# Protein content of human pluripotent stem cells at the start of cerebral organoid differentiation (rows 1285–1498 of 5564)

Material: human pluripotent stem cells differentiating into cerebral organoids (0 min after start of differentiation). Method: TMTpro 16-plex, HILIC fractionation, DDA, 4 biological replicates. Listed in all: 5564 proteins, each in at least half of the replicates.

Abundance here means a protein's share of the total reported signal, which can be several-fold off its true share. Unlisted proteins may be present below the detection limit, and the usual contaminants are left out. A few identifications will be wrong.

1285. MRPS9, Small ribosomal subunit protein uS9m — 0.021%
1286. PLRG1, Pleiotropic regulator 1 — 0.021%
1287. DNTTIP2, Deoxynucleotidyltransferase terminal-interacting protein 2 — 0.021%
1288. NOL6, Nucleolar protein 6 — 0.021%
1289. CNN3, Calponin-3 — 0.021%
1290. DPYSL5, Dihydropyrimidinase-related protein 5 — 0.021%
1291. SIN3A, Paired amphipathic helix protein Sin3a — 0.021%
1292. HMGB2, High mobility group protein B2 — 0.021%
1293. FLII, Protein flightless-1 homolog — 0.021%
1294. ISYNA1, Inositol-3-phosphate synthase 1 — 0.021%
1295. CHAMP1, Chromosome alignment-maintaining phosphoprotein 1 — 0.021%
1296. PPP1CC, Serine/threonine-protein phosphatase PP1-gamma catalytic subunit — 0.021%
1297. ACBD3, Golgi resident protein GCP60 — 0.021%
1298. TXN2, Thioredoxin, mitochondrial — 0.021%
1299. RFC2, Replication factor C subunit 2 — 0.021%
1300. PDAP1, 28 kDa heat- and acid-stable phosphoprotein — 0.021%
1301. RAB10, Ras-related protein Rab-10 — 0.021%
1302. TMA7/TMA7B, Translation machinery-associated protein 7 — 0.021%
1303. PWP2, Periodic tryptophan protein 2 homolog — 0.021%
1304. PCBP1, Poly(rC)-binding protein 1 — 0.021%
1305. UBR1, E3 ubiquitin-protein ligase UBR1 — 0.021%
1306. SQLE, Squalene monooxygenase — 0.021%
1307. SAFB2, Scaffold attachment factor B2 — 0.021%
1308. PPIF, Peptidyl-prolyl cis-trans isomerase F, mitochondrial — 0.02%
1309. RAE1, mRNA export factor RAE1 — 0.02%
1310. EFHD2, EF-hand domain-containing protein D2 — 0.02%
1311. ARID3B, AT-rich interactive domain-containing protein 3B — 0.02%
1312. PRIM2, DNA primase large subunit — 0.02%
1313. STAU2, Double-stranded RNA-binding protein Staufen homolog 2 — 0.02%
1314. RPL36A, Large ribosomal subunit protein eL42 — 0.02%
1315. TBC1D15, TBC1 domain family member 15 — 0.02%
1316. APMAP, Adipocyte plasma membrane-associated protein — 0.02%
1317. ARPC4, Actin-related protein 2/3 complex subunit 4 — 0.02%
1318. NDUFV1, NADH dehydrogenase [ubiquinone] flavoprotein 1, mitochondrial — 0.02%
1319. PPP6R3, Serine/threonine-protein phosphatase 6 regulatory subunit 3 — 0.02%
1320. MTAP, S-methyl-5'-thioadenosine phosphorylase — 0.02%
1321. RANBP3, Ran-binding protein 3 — 0.02%
1322. MTA1, Metastasis-associated protein MTA1 — 0.02%
1323. PTK2, Focal adhesion kinase 1 — 0.02%
1324. ORC2, Origin recognition complex subunit 2 — 0.02%
1325. SNRPB2, U2 small nuclear ribonucleoprotein B'' — 0.02%
1326. DERA, Deoxyribose-phosphate aldolase — 0.02%
1327. ESD, S-formylglutathione hydrolase — 0.02%
1328. PSMF1, Proteasome inhibitor PI31 subunit — 0.02%
1329. CDH2, Cadherin-2 — 0.02%
1330. DBI, Acyl-CoA-binding protein — 0.02%
1331. PIK3C2A, Phosphatidylinositol 4-phosphate 3-kinase C2 domain-containing subunit alpha — 0.02%
1332. PRDX5, Peroxiredoxin-5, mitochondrial — 0.02%
1333. PPP1R7, Protein phosphatase 1 regulatory subunit 7 — 0.02%
1334. XRCC1, DNA repair protein XRCC1 — 0.02%
1335. NCLN, BOS complex subunit NCLN — 0.02%
1336. NEDD8, NEDD8 ubiquitin like modifier — 0.02%
1337. BLVRA, Biliverdin reductase A — 0.02%
1338. SUGP2, SURP and G-patch domain-containing protein 2 — 0.02%
1339. SNX6, Sorting nexin-6 — 0.02%
1340. STT3A, Dolichyl-diphosphooligosaccharide--protein glycosyltransferase subunit STT3A — 0.02%
1341. SMU1, WD40 repeat-containing protein SMU1 — 0.02%
1342. EIF3H, Eukaryotic translation initiation factor 3 subunit H — 0.02%
1343. CPNE3, Copine-3 — 0.02%
1344. COTL1, Coactosin-like protein — 0.02%
1345. CCDC47, PAT complex subunit CCDC47 — 0.02%
1346. PRXL2A, Peroxiredoxin-like 2A — 0.02%
1347. SEC22B, Vesicle-trafficking protein SEC22b — 0.02%
1348. HPF1, Histone PARylation factor 1 — 0.02%
1349. CBL, E3 ubiquitin-protein ligase CBL — 0.02%
1350. CSNK2A2, Casein kinase II subunit alpha' — 0.02%
1351. GATAD2A, Transcriptional repressor p66-alpha — 0.02%
1352. RPL22, Large ribosomal subunit protein eL22 — 0.02%
1353. RAI14, Ankycorbin — 0.02%
1354. BCLAF1, Bcl-2-associated transcription factor 1 — 0.02%
1355. VSNL1, Visinin-like protein 1 — 0.02%
1356. WDR36, WD repeat-containing protein 36 — 0.02%
1357. EFL1, Elongation factor-like GTPase 1 — 0.02%
1358. PTPN11, Tyrosine-protein phosphatase non-receptor type 11 — 0.02%
1359. ARHGAP17, Rho GTPase-activating protein 17 — 0.02%
1360. KIF20A, Kinesin-like protein KIF20A — 0.02%
1361. PYCR1, Pyrroline-5-carboxylate reductase 1, mitochondrial — 0.02%
1362. VPS4A, Vacuolar protein sorting-associated protein 4A — 0.02%
1363. JUP, Junction plakoglobin — 0.02%
1364. NXF1, Nuclear RNA export factor 1 — 0.02%
1365. WDR48, WD repeat-containing protein 48 — 0.02%
1366. SRSF4, Serine/arginine-rich splicing factor 4 — 0.02%
1367. ERLIN1, Erlin-1 — 0.02%
1368. PGP, Glycerol-3-phosphate phosphatase — 0.02%
1369. RCOR2, REST corepressor 2 — 0.02%
1370. THOC1, THO complex subunit 1 — 0.02%
1371. PRKAR1A, cAMP-dependent protein kinase type I-alpha regulatory subunit — 0.02%
1372. ILK, Scaffold protein ILK — 0.02%
1373. MORF4L1, Mortality factor 4-like protein 1 — 0.02%
1374. LBR, Delta(14)-sterol reductase LBR — 0.019%
1375. PPP2R5D, Serine/threonine-protein phosphatase 2A 56 kDa regulatory subunit delta isoform — 0.019%
1376. PSMB3, Proteasome subunit beta type-3 — 0.019%
1377. ATP5F1C, ATP synthase F(1) complex subunit gamma, mitochondrial — 0.019%
1378. ALDH16A1, Aldehyde dehydrogenase family 16 member A1 — 0.019%
1379. SNCA, Alpha-synuclein — 0.019%
1380. HP1BP3, Heterochromatin protein 1-binding protein 3 — 0.019%
1381. POLDIP3, Polymerase delta-interacting protein 3 — 0.019%
1382. CIAPIN1, Anamorsin — 0.019%
1383. KNOP1, Lysine-rich nucleolar protein 1 — 0.019%
1384. PPP5C, Serine/threonine-protein phosphatase 5 — 0.019%
1385. IPO9, Importin-9 — 0.019%
1386. PGLS, 6-phosphogluconolactonase — 0.019%
1387. SGTA, Small glutamine-rich tetratricopeptide repeat-containing protein alpha — 0.019%
1388. GFPT2, Glutamine--fructose-6-phosphate aminotransferase [isomerizing] 2 — 0.019%
1389. DHX29, ATP-dependent RNA helicase DHX29 — 0.019%
1390. MRPL11, Large ribosomal subunit protein uL11m — 0.019%
1391. FAR1, Fatty acyl-CoA reductase 1 — 0.019%
1392. NUP62, Nuclear pore glycoprotein p62 — 0.019%
1393. GTF3C4, General transcription factor 3C polypeptide 4 — 0.019%
1394. RPL38, Large ribosomal subunit protein eL38 — 0.019%
1395. ATP6V1D, V-type proton ATPase subunit D — 0.019%
1396. WAPL, Wings apart-like protein homolog — 0.019%
1397. PCDH1, Protocadherin-1 — 0.019%
1398. CZIB, CXXC motif containing zinc binding protein — 0.019%
1399. DTYMK, Thymidylate kinase — 0.019%
1400. NDUFV2, NADH dehydrogenase [ubiquinone] flavoprotein 2, mitochondrial — 0.019%
1401. MAPRE2, Microtubule-associated protein RP/EB family member 2 — 0.019%
1402. MAD2L1, Mitotic spindle assembly checkpoint protein MAD2A — 0.019%
1403. VAPA, Vesicle-associated membrane protein-associated protein A — 0.019%
1404. DNAJC9, DnaJ homolog subfamily C member 9 — 0.019%
1405. RAP1B/RAP1BL, Ras-related protein Rap-1b — 0.019%
1406. SCD, Stearoyl-CoA desaturase — 0.019%
1407. NANS, N-acetylneuraminate-9-phosphate synthase — 0.019%
1408. CBX2, Chromobox protein homolog 2 — 0.019%
1409. HM13, Signal peptide peptidase — 0.019%
1410. AHNAK, Neuroblast differentiation-associated protein AHNAK — 0.019%
1411. ARMC6, Armadillo repeat-containing protein 6 — 0.019%
1412. PRRC2B, Protein PRRC2B — 0.019%
1413. CASK, Peripheral plasma membrane protein CASK — 0.019%
1414. SPTBN2, Spectrin beta chain, non-erythrocytic 2 — 0.019%
1415. HNRNPLL, Heterogeneous nuclear ribonucleoprotein L-like — 0.019%
1416. OCIAD1, OCIA domain-containing protein 1 — 0.019%
1417. PARD3, Partitioning defective 3 homolog — 0.019%
1418. NDUFS3, NADH dehydrogenase [ubiquinone] iron-sulfur protein 3, mitochondrial — 0.019%
1419. AK4, Adenylate kinase 4, mitochondrial — 0.019%
1420. EP300, Histone acetyltransferase p300 — 0.019%
1421. POLD3, DNA polymerase delta subunit 3 — 0.019%
1422. UBXN7, UBX domain-containing protein 7 — 0.018%
1423. PPP4R3A, Serine/threonine-protein phosphatase 4 regulatory subunit 3A — 0.018%
1424. TOE1, Target of EGR1 protein 1 — 0.018%
1425. U2AF1, Splicing factor U2AF 35 kDa subunit — 0.018%
1426. CKMT1A, Creatine kinase U-type, mitochondrial — 0.018%
1427. COPS6, COP9 signalosome complex subunit 6 — 0.018%
1428. POLR3A, DNA-directed RNA polymerase III subunit RPC1 — 0.018%
1429. VPS29, Vacuolar protein sorting-associated protein 29 — 0.018%
1430. DAG1, Dystroglycan 1 — 0.018%
1431. GRSF1, G-rich sequence factor 1 — 0.018%
1432. TIMM50, Mitochondrial import inner membrane translocase subunit TIM50 — 0.018%
1433. MGME1, Mitochondrial genome maintenance exonuclease 1 — 0.018%
1434. RBM15, RNA-binding protein 15 — 0.018%
1435. QPRT, Nicotinate-nucleotide pyrophosphorylase [carboxylating] — 0.018%
1436. AHCYL1, S-adenosylhomocysteine hydrolase-like protein 1 — 0.018%
1437. RPRD1B, Regulation of nuclear pre-mRNA domain-containing protein 1B — 0.018%
1438. FLNC, Filamin-C — 0.018%
1439. YWHAB, 14-3-3 protein beta/alpha — 0.018%
1440. RFC1, Replication factor C subunit 1 — 0.018%
1441. LGALS3BP, Galectin-3-binding protein — 0.018%
1442. NEK9, Serine/threonine-protein kinase Nek9 — 0.018%
1443. LAS1L, Ribosomal biogenesis protein LAS1L — 0.018%
1444. CGN, Cingulin — 0.018%
1445. ELOB, Elongin-B — 0.018%
1446. GLYR1, Cytokine-like nuclear factor N-PAC — 0.018%
1447. HMGA2, High mobility group protein HMGI-C — 0.018%
1448. TM9SF2, Transmembrane 9 superfamily member 2 — 0.018%
1449. RAB18, Ras-related protein Rab-18 — 0.018%
1450. BOP1, Ribosome biogenesis protein BOP1 — 0.018%
1451. ANK2, Ankyrin-2 — 0.018%
1452. CSTF1, Cleavage stimulation factor subunit 1 — 0.018%
1453. DYNC1LI2, Cytoplasmic dynein 1 light intermediate chain 2 — 0.018%
1454. TRIP12, E3 ubiquitin-protein ligase TRIP12 — 0.018%
1455. PSMA5, Proteasome subunit alpha type-5 — 0.018%
1456. WDR18, WD repeat-containing protein 18 — 0.018%
1457. NOVA2, RNA-binding protein Nova-2 — 0.018%
1458. MTPN, Myotrophin — 0.018%
1459. AGL, Glycogen debranching enzyme — 0.018%
1460. ANXA7, Annexin A7 — 0.018%
1461. NDUFS2, NADH dehydrogenase [ubiquinone] iron-sulfur protein 2, mitochondrial — 0.018%
1462. SYMPK, Symplekin — 0.018%
1463. XAB2, Pre-mRNA-splicing factor SYF1 — 0.018%
1464. RRP1B, Ribosomal RNA processing protein 1 homolog B — 0.018%
1465. SMARCD2, SWI/SNF-related matrix-associated actin-dependent regulator of chromatin subfamily D member 2 — 0.018%
1466. CPVL, Probable serine carboxypeptidase CPVL — 0.018%
1467. TMED9, Transmembrane emp24 domain-containing protein 9 — 0.018%
1468. GPX8, Probable glutathione peroxidase 8 — 0.018%
1469. ADD2, Beta-adducin — 0.018%
1470. DDX10, Probable ATP-dependent RNA helicase DDX10 — 0.018%
1471. ELOA, Elongin-A — 0.018%
1472. PGAM5, Serine/threonine-protein phosphatase PGAM5, mitochondrial — 0.018%
1473. HSPA14, Heat shock 70 kDa protein 14 — 0.018%
1474. STAM, Signal transducing adapter molecule 1 — 0.018%
1475. CAPZA1, F-actin-capping protein subunit alpha-1 — 0.018%
1476. TRIP13, Pachytene checkpoint protein 2 homolog — 0.018%
1477. NNT, NAD(P) transhydrogenase, mitochondrial — 0.018%
1478. DDX50, ATP-dependent RNA helicase DDX50 — 0.018%
1479. HEBP2, Heme-binding protein 2 — 0.018%
1480. NOL10, Nucleolar protein 10 — 0.018%
1481. FABP5, Fatty acid-binding protein 5 — 0.018%
1482. RPS17, Small ribosomal subunit protein eS17 — 0.018%
1483. EXOC4, Exocyst complex component 4 — 0.018%
1484. SEC13, Protein SEC13 homolog — 0.018%
1485. PDCD6, Programmed cell death protein 6 — 0.018%
1486. ME2, NAD-dependent malic enzyme, mitochondrial — 0.018%
1487. GNAS, Guanine nucleotide-binding protein G(s) subunit alpha isoforms short — 0.017%
1488. UQCRC1, Cytochrome b-c1 complex subunit 1, mitochondrial — 0.017%
1489. CPSF3, Cleavage and polyadenylation specificity factor subunit 3 — 0.017%
1490. DDX24, ATP-dependent RNA helicase DDX24 — 0.017%
1491. MTHFD2, Bifunctional methylenetetrahydrofolate dehydrogenase/cyclohydrolase, mitochondrial — 0.017%
1492. UHRF1, E3 ubiquitin-protein ligase UHRF1 — 0.017%
1493. VPS4B, Vacuolar protein sorting-associated protein 4B — 0.017%
1494. COPG1, Coatomer subunit gamma-1 — 0.017%
1495. CECR2, Chromatin remodeling regulator CECR2 — 0.017%
1496. SNX1, Sorting nexin-1 — 0.017%
1497. ZMYM4, Zinc finger MYM-type protein 4 — 0.017%
1498. PPIH, Peptidyl-prolyl cis-trans isomerase H — 0.017%